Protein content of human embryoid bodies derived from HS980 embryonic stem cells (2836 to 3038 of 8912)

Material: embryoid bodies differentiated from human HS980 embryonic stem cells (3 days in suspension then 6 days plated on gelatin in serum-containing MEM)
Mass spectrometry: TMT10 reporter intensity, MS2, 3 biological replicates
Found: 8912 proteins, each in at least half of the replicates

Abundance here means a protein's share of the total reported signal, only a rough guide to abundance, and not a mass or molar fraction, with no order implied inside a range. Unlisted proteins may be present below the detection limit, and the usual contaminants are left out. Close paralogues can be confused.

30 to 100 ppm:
AARSD1
ABR
ABT1
AFG2B
AIP
AKAP8
ALDH3A2
ALG2
ANAPC5
ARFIP2
ARHGAP21
ARHGEF16
ARMC10
ARPC5L
ATAD1
ATAD3A
AUH
BACC1
BCAS2
BCAT1
BPGM
BPNT2
BRD3
BTAF1
BUB1
C17orf75
C6orf132
CAMSAP2
CAPN5
CARHSP1
CASC3
CAT
CC2D1A
CD2BP2
CDKN2AIP
CEP131
CHM
CHMP4A
CLTB
COBL
COG7
COL3A1
CRK
CSNK2A2
CSRP2
CSTB
CTSZ
CYP11A1
CYP19A1
CYP51A1
DAPK3
DCAF13
DCUN1D5
DDX51
DDX55
DHRS4
DNAJB14
DNASE2
DNMBP
DOCK11
DPP4
DUT
DYSF
EFNB1
EHMT1
EIF6
ELP3
EMC8
EMG1
EP400
ERGIC1
EXOC6B
FAH
FAHD1
FAM83B
FBLIM1
FGD4
FHOD1
FLAD1
FLRT3
FTH1
GAA
GAN
GET3
GHITM
GIPC1
GLIPR2
GMPPA
GPC1
GPX1
HERC5
HMBS
HMGCR
HOOK1
IDI1
IKBKG
IMPA1
INSR
INTS4
INTS9
ISCU
ISY1
JPT1
KCTD12
KIF7
LGALSL
LRRFIP2
LSM6
LTV1
LZTFL1
MAD2L1
MEAK7
METTL13
METTL14
MGME1
MICAL3
MRPL3
MRPL39
MRPL58
MTA3
MTHFD2
MTPN
MXRA5
MYCBP2
NCOR1
NDUFB6
NDUFV2
NEPRO
NIF3L1
NOSIP
NUDT9
PAWR
PDE12
PEG10
PGRMC2
PIGT
PNISR
PPAN
PPP6R1
PRAG1
PRKD2
PRKRA
PRODH
PRPF39
PRSS12
QSOX1
RAB13
RABL3
RB1
RB1CC1
RCL1
RHPN2
RIPOR1
RNASEH2A
ROR1
RTF2
SCAF1
SCIN
SEC62
SETD2
SF3B6
SH3BP4
SLC1A5
SLC38A10
SLC4A7
SLFN5
SLU7
SNRPF
SNX30
SRRM1
SRSF7
STARD10
STXBP1
SUDS3
SUOX
TAF2
TAOK2
TASOR
TBL2
TDRP
TLE4
TMCC3
TMED7
TPMT
TRAPPC4
TRIML2
TRIR
TRMT1
TRMT6
TUBGCP3
UAP1
UBR7
USP16
USP19
USP4
VAC14
VIL1
VPS51
VPS8
VTA1
ZBTB10
ZNF609
ZPR1